Myxococcus xanthus MXAN_1367 (Prepilin-type N-terminal cleavage/methylation domain protein)

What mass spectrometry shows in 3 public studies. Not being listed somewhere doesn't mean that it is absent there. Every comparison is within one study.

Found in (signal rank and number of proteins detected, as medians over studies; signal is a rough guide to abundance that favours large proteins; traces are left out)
• cultured cells | #2100 of 4300 (3 studies, 1500 to 2500)

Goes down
• ddiA deletion vs wild type, both treated with mitomycin C for 5 h [exponentially growing suspension cultures of Myxococcus xanthus DK1622 in CTT medium]: 1.6× (n=4)

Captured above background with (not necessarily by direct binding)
• PilW3-sfGFP pull-down vs GFP-FLAG [GFP-Trap pull-downs from Myxococcus xanthus cells]: 77× (n=2)